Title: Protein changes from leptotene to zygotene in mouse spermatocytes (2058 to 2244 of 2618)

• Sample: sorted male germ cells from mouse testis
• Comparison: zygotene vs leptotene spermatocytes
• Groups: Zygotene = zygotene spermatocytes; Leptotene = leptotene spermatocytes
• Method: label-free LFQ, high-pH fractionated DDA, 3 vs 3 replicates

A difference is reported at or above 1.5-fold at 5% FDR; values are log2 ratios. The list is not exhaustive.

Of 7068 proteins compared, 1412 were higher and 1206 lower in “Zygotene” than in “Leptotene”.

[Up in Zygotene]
• Gatc – Glutamyl-tRNA(Gln) amidotransferase subunit C, mitochondrial [+0.8, 3/3 agree]
• Chp1 – Calcineurin B homologous protein 1 [+0.8, 3/3 agree]
• Tdrd7 – Tudor domain-containing protein 7 [+0.8, 3/3 agree]
• Mrpl2 – Large ribosomal subunit protein uL2m [+0.8, 3/3 agree]
• Lrpap1 – Alpha-2-macroglobulin receptor-associated protein [+0.8, 3/3 agree]
• Dym – Dymeclin [+0.8, 3/3 agree]
• Rgs22 – Regulator of G-protein signaling 22 [+0.8, 3/3 agree]
• Tdrkh – Tudor and KH domain-containing protein [+0.8, 3/3 agree]
• Amz2 – Archaemetzincin-2 [+0.8, 3/3 agree]
• Dhrs13 – Dehydrogenase/reductase SDR family member 13 [+0.8, 3/3 agree]
• Slc27a4 – Long-chain fatty acid transport protein 4 [+0.8, 3/3 agree]
• Dnajc21 – DnaJ homolog subfamily C member 21 [+0.8, 3/3 agree]
• Tubb3 – Tubulin beta-3 chain [+0.8, 3/3 agree]
• Hsd17b7 – 3-keto-steroid reductase/17-beta-hydroxysteroid dehydrogenase 7 [+0.8, 3/3 agree]
• Nuf2 – Kinetochore protein Nuf2 [+0.8, 3/3 agree]
• Pdk3 – [Pyruvate dehydrogenase (acetyl-transferring)] kinase isozyme 3, mitochondrial [+0.8, 3/3 agree]
• Txndc12 – Thioredoxin domain-containing protein 12 [+0.8, 3/3 agree]
• Rab4b – Ras-related protein Rab-4B [+0.8, 3/3 agree]
• Sec61g – Protein transport protein Sec61 subunit gamma [+0.8, 3/3 agree]
• Tmx2 – Thioredoxin-related transmembrane protein 2 [+0.8, 3/3 agree]
• Nucks1 – Nuclear ubiquitous casein and cyclin-dependent kinase substrate 1 [+0.8, 3/3 agree]
• Aldh1a2 – Retinal dehydrogenase 2 [+0.8, 3/3 agree]
• Tmem33 – Transmembrane protein 33 [+0.8, 3/3 agree]
• Ythdc2 – 3'-5' RNA helicase YTHDC2 [+0.8, 3/3 agree]
• Spop – Speckle-type POZ protein [+0.8, 3/3 agree]
• Cenpu – Centromere protein U [+0.8, 3/3 agree]
• Pdzrn3 – E3 ubiquitin-protein ligase PDZRN3 [+0.8, 2/2 agree]
• Ppcs – Phosphopantothenate--cysteine ligase [+0.8, 3/3 agree]
• Iftap – Intraflagellar transport-associated protein [+0.8, 3/3 agree]
• Canx – Calnexin [+0.8, 3/3 agree]
• Osbpl2 – Oxysterol-binding protein-related protein 2 [+0.8, 3/3 agree]
• Clic4 – Chloride intracellular channel protein 4 [+0.8, 3/3 agree]
• Q9D937 – Uncharacterized protein C11orf98 homolog [+0.8, 3/3 agree]
• Pnpla7 – Patatin-like phospholipase domain-containing protein 7 [+0.8, 3/3 agree]
• Gcfc2 – Intron Large complex component GCFC2 [+0.8, 3/3 agree]
• Tmem131 – Transmembrane protein 131 [+0.8, 3/3 agree]
• Gm2a – Ganglioside GM2 activator [+0.8, 3/3 agree]
• Gatb – Glutamyl-tRNA(Gln) amidotransferase subunit B, mitochondrial [+0.8, 3/3 agree]
• Minpp1 – Multiple inositol polyphosphate phosphatase 1 [+0.8, 3/3 agree]
• Ptcd3 – Small ribosomal subunit protein mS39 [+0.8, 3/3 agree]
• Ddx42 – ATP-dependent RNA helicase DDX42 [+0.8, 3/3 agree]
• Ier3ip1 – Immediate early response 3-interacting protein 1 [+0.8, 3/3 agree]
• Ndufa9 – NADH dehydrogenase [ubiquinone] 1 alpha subcomplex subunit 9, mitochondrial [+0.8, 3/3 agree]
• Tktl2 – Transketolase-like protein 2 [+0.8, 3/3 agree]
• Piezo2 – Piezo-type mechanosensitive ion channel component 2 [+0.8, 3/3 agree]
• Mycbp – c-Myc-binding protein [+0.8, 3/3 agree]
• Heatr5b – HEAT repeat-containing protein 5B [+0.8, 3/3 agree]
• Sort1 – Sortilin [+0.8, 3/3 agree]
• Eapp – E2F-associated phosphoprotein [+0.8, 3/3 agree]
• Nol8 – Nucleolar protein 8 [+0.8, 3/3 agree]
• Chrac1 – Chromatin accessibility complex protein 1 [+0.8, 3/3 agree]
• Brd8 – Bromodomain-containing protein 8 [+0.8, 3/3 agree]
• Nemf – Ribosome quality control complex subunit NEMF [+0.8, 3/3 agree]
• Pex3 – Peroxisomal biogenesis factor 3 [+0.8, 3/3 agree]
• Mad2l1 – Mitotic spindle assembly checkpoint protein MAD2A [+0.8, 3/3 agree]
• Myo5a – Unconventional myosin-Va [+0.8, 3/3 agree]
• Ap3s1 – AP-3 complex subunit sigma-1 [+0.8, 3/3 agree]
• Pcbd2 – Pterin-4-alpha-carbinolamine dehydratase 2 [+0.8, 3/3 agree]
• Arhgap19 – Rho GTPase-activating protein 19 [+0.8, 3/3 agree]
• Carnmt1 – Carnosine N-methyltransferase [+0.8, 3/3 agree]
• Emb – Embigin [+0.8, 3/3 agree]
• Atp1b3 – Sodium/potassium-transporting ATPase subunit beta-3 [+0.8, 3/3 agree]
• Pacs2 – Phosphofurin acidic cluster sorting protein 2 [+0.8, 3/3 agree]
• Xpr1 – Solute carrier family 53 member 1 [+0.8, 3/3 agree]
• Rnf14 – E3 ubiquitin-protein ligase RNF14 [+0.8, 3/3 agree]
• Ubox5 – RING finger protein 37 [+0.8, 3/3 agree]
• Ndufs4 – NADH dehydrogenase [ubiquinone] iron-sulfur protein 4, mitochondrial [+0.8, 3/3 agree]
• Arl6ip1 – ADP-ribosylation factor-like protein 6-interacting protein 1 [+0.8, 3/3 agree]
• Ube2g1 – Ubiquitin-conjugating enzyme E2 G1 [+0.8, 3/3 agree]
• Hmgn2 – Non-histone chromosomal protein HMG-17 [+0.8, 3/3 agree]
• Dnpep – Aspartyl aminopeptidase [+0.8, 3/3 agree]
• Yipf6 – Protein YIPF6 [+0.8, 3/3 agree]
• Cyb5r4 – Cytochrome b5 reductase 4 [+0.8, 3/3 agree]
• Prkd3 – Serine/threonine-protein kinase D3 [+0.7, 3/3 agree]
• Stim2 – Stromal interaction molecule 2 [+0.7, 3/3 agree]
• Gtf2ird2 – General transcription factor II-I repeat domain-containing protein 2 [+0.7, 3/3 agree]
• Vac14 – Protein VAC14 homolog [+0.7, 3/3 agree]
• Ift70a1 – Intraflagellar transport protein 70A1 [+0.7, 3/3 agree]
• Rdh14 – Retinol dehydrogenase 14 [+0.7, 3/3 agree]
• Pomp – Proteasome maturation protein [+0.7, 3/3 agree]
• Wdr24 – GATOR2 complex protein WDR24 [+0.7, 3/3 agree]
• Arhgap25 – Rho GTPase-activating protein 25 [+0.7, 3/3 agree]
• Rpgr – X-linked retinitis pigmentosa GTPase regulator [+0.7, 3/3 agree]
• Bdh1 – D-beta-hydroxybutyrate dehydrogenase, mitochondrial [+0.7, 3/3 agree]
• Hacd3 – Very-long-chain (3R)-3-hydroxyacyl-CoA dehydratase 3 [+0.7, 3/3 agree]
• Pex26 – Peroxisome assembly protein 26 [+0.7, 3/3 agree]
• Rapgef2 – Rap guanine nucleotide exchange factor 2 [+0.7, 3/3 agree]
• Mael – Protein maelstrom homolog [+0.7, 3/3 agree]
• Maco1 – Macoilin [+0.7, 3/3 agree]
• Abhd18 – Protein ABHD18 [+0.7, 3/3 agree]
• Idh3a – Isocitrate dehydrogenase [NAD] subunit alpha, mitochondrial [+0.7, 3/3 agree]
• Lancl2 – LanC-like protein 2 [+0.7, 3/3 agree]
• Atp2b4 – Plasma membrane calcium-transporting ATPase 4 [+0.7, 3/3 agree]

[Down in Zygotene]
• Nop16 – Nucleolar protein 16 [-0.7, 3/3 agree]
• Clk3 – Dual specificity protein kinase CLK3 [-0.7, 3/3 agree]
• Fen1 – Flap endonuclease 1 [-0.7, 3/3 agree]
• Pde6d – Retinal rod rhodopsin-sensitive cGMP 3',5'-cyclic phosphodiesterase subunit delta [-0.7, 3/3 agree]
• Get3 – ATPase GET3 [-0.7, 3/3 agree]
• Rexo4 – RNA exonuclease 4 [-0.7, 3/3 agree]
• Rps11 – Small ribosomal subunit protein uS17 [-0.7, 3/3 agree]
• Mvd – Diphosphomevalonate decarboxylase [-0.7, 3/3 agree]
• Trip10 – Cdc42-interacting protein 4 [-0.7, 3/3 agree]
• Eif2b2 – Translation initiation factor eIF2B subunit beta [-0.7, 3/3 agree]
• Wdr77 – Methylosome protein WDR77 [-0.7, 3/3 agree]
• Ppp1r12a – Protein phosphatase 1 regulatory subunit 12A [-0.7, 3/3 agree]
• Pgk2 – Phosphoglycerate kinase 2 [-0.7, 3/3 agree]
• Phax – Phosphorylated adapter RNA export protein [-0.7, 3/3 agree]
• Agfg2 – Arf-GAP domain and FG repeat-containing protein 2 [-0.7, 3/3 agree]
• Fam241b – Protein FAM241B [-0.7, 3/3 agree]
• Akap8 – A-kinase anchor protein 8 [-0.7, 3/3 agree]
• Rabep2 – Rab GTPase-binding effector protein 2 [-0.7, 3/3 agree]
• Mak16 – Protein MAK16 homolog [-0.7, 3/3 agree]
• Cdca8 – Borealin [-0.7, 3/3 agree]
• Mapre1 – Microtubule-associated protein RP/EB family member 1 [-0.7, 3/3 agree]
• Mrpl48 – Large ribosomal subunit protein mL48 [-0.7, 3/3 agree]
• Kif14 – Kinesin-like protein KIF14 [-0.7, 3/3 agree]
• Eif4g1 – Eukaryotic translation initiation factor 4 gamma 1 [-0.7, 3/3 agree]
• Kif3a – Kinesin-like protein KIF3A [-0.7, 3/3 agree]
• Med30 – Mediator of RNA polymerase II transcription subunit 30 [-0.7, 3/3 agree]
• Uba1 – Ubiquitin-like modifier-activating enzyme 1 [-0.7, 3/3 agree]
• Ttc5 – Tetratricopeptide repeat protein 5 [-0.7, 3/3 agree]
• Dennd4c – DENN domain-containing protein 4C [-0.7, 3/3 agree]
• Rybp – RING1 and YY1-binding protein [-0.7, 3/3 agree]
• Ssbp2 – Single-stranded DNA-binding protein 2 [-0.7, 3/3 agree]
• Rere – Arginine-glutamic acid dipeptide repeats protein [-0.7, 3/3 agree]
• Nip7 – 60S ribosome subunit biogenesis protein NIP7 homolog [-0.7, 3/3 agree]
• Ttc38 – Tetratricopeptide repeat protein 38 [-0.7, 3/3 agree]
• H2al1a – Histone H2A-like 1 [-0.7, 3/3 agree]
• Psmc5 – 26S proteasome regulatory subunit 8 [-0.7, 3/3 agree]
• Zfp3 – Zinc finger protein 3 [-0.7, 3/3 agree]
• Cdkn2a – Tumor suppressor ARF [-0.7, 3/3 agree]
• Ddx49 – Probable ATP-dependent RNA helicase DDX49 [-0.7, 3/3 agree]
• Fmn1 – Formin-1 [-0.7, 3/3 agree]
• Eif5a – Eukaryotic translation initiation factor 5A-1 [-0.7, 3/3 agree]
• Shmt1 – Serine hydroxymethyltransferase, cytosolic [-0.7, 3/3 agree]
• Polr1g – DNA-directed RNA polymerase I subunit RPA34 [-0.7, 3/3 agree]
• Lyplal1 – Lysophospholipase-like protein 1 [-0.7, 3/3 agree]
• Engase – Cytosolic endo-beta-N-acetylglucosaminidase [-0.7, 3/3 agree]
• Ezr – Ezrin [-0.7, 3/3 agree]
• Pold1 – DNA polymerase delta catalytic subunit [-0.7, 3/3 agree]
• Mpped2 – Metallophosphoesterase MPPED2 [-0.7, 3/3 agree]
• Rwdd1 – RWD domain-containing protein 1 [-0.7, 3/3 agree]
• Phgdh – D-3-phosphoglycerate dehydrogenase [-0.7, 3/3 agree]
• Kiaa1671 – Uncharacterized protein KIAA1671 [-0.7, 3/3 agree]
• Frmd8 – FERM domain-containing protein 8 [-0.7, 3/3 agree]
• Nol7 – U3 small nucleolar RNA-associated protein NOL7 [-0.7, 3/3 agree]
• Mapk15 – Mitogen-activated protein kinase 15 [-0.7, 2/2 agree]
• Atg4b – Cysteine protease ATG4B [-0.7, 3/3 agree]
• Mcm3 – DNA replication licensing factor MCM3 [-0.7, 3/3 agree]
• Polr2l – DNA-directed RNA polymerases I, II, and III subunit RPABC5 [-0.7, 3/3 agree]
• Rcc2 – Protein RCC2 [-0.7, 3/3 agree]
• Ddhd2 – Triacylglycerol hydrolase DDHD2 [-0.7, 3/3 agree]
• Arhgap10 – Rho GTPase-activating protein 10 [-0.7, 3/3 agree]
• Galk1 – Galactokinase [-0.7, 3/3 agree]
• Rnaseh2b – Ribonuclease H2 subunit B [-0.7, 3/3 agree]
• Tgm2 – Protein-glutamine gamma-glutamyltransferase 2 [-0.7, 3/3 agree]
• Git2 – ARF GTPase-activating protein GIT2 [-0.7, 3/3 agree]
• Gmppb – Mannose-1-phosphate guanylyltransferase catalytic subunit beta [-0.7, 3/3 agree]
• Rrp8 – Ribosomal RNA-processing protein 8 [-0.7, 3/3 agree]
• Cyp51a1 – Lanosterol 14-alpha demethylase [-0.7, 3/3 agree]
• Lrch4 – Leucine-rich repeat and calponin homology domain-containing protein 4 [-0.6, 3/3 agree]
• Dhx29 – ATP-dependent RNA helicase DHX29 [-0.6, 3/3 agree]
• Drg2 – Developmentally-regulated GTP-binding protein 2 [-0.6, 3/3 agree]
• Eno1 – Alpha-enolase [-0.6, 3/3 agree]
• Scarb1 – Scavenger receptor class B member 1 [-0.6, 3/3 agree]
• Utp25 – U3 small nucleolar RNA-associated protein 25 homolog [-0.6, 3/3 agree]
• Tut1 – Speckle targeted PIP5K1A-regulated poly(A) polymerase [-0.6, 3/3 agree]
• Pxn – Paxillin [-0.6, 3/3 agree]
• Rps6ka3 – Ribosomal protein S6 kinase alpha-3 [-0.6, 3/3 agree]
• Spc24 – Kinetochore protein Spc24 [-0.6, 3/3 agree]
• Ska3 – SKA complex subunit 3 [-0.6, 3/3 agree]
• Dus2 – tRNA-dihydrouridine(20) synthase [NAD(P)+]-like [-0.6, 3/3 agree]
• Rangap1 – Ran GTPase-activating protein 1 [-0.6, 3/3 agree]
• Ankrd28 – Serine/threonine-protein phosphatase 6 regulatory ankyrin repeat subunit A [-0.6, 3/3 agree]
• Sugp1 – SURP and G-patch domain-containing protein 1 [-0.6, 3/3 agree]
• Dnajc8 – DnaJ homolog subfamily C member 8 [-0.6, 3/3 agree]
• Glod4 – Glyoxalase domain-containing protein 4 [-0.6, 3/3 agree]
• Rad51ap1 – RAD51-associated protein 1 [-0.6, 3/3 agree]
• Pcbp1 – Poly(rC)-binding protein 1 [-0.6, 3/3 agree]
• H3-3a/H3-5 – Histone H3.3 [-0.6, 3/3 agree]
• Sac3d1 – SAC3 domain-containing protein 1 [-0.6, 3/3 agree]
• Cacna2d1 – Voltage-dependent calcium channel subunit alpha-2/delta-1 [-0.6, 3/3 agree]
• Bst2 – Bone marrow stromal antigen 2 [-0.6, 3/3 agree]
• Mat2a – S-adenosylmethionine synthase isoform type-2 [-0.6, 3/3 agree]
• Apip – Methylthioribulose-1-phosphate dehydratase [-0.6, 3/3 agree]
• Tomm34 – Mitochondrial import receptor subunit TOM34 [-0.6, 3/3 agree]
• Cyth2 – Cytohesin-2 [-0.6, 3/3 agree]